## phoU1 (PhoU domain protein), Haloferax volcanii

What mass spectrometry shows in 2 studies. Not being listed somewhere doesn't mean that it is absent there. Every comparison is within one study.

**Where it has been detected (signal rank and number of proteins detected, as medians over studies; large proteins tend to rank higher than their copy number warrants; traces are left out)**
* cultured cells: #380 of 2200 (1 study)

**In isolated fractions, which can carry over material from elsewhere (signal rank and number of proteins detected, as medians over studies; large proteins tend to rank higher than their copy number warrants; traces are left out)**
* cultured cells, soluble fraction: #360 of 2200 (1 study)
* cultured cells, membranes: #580 of 2200 (1 study)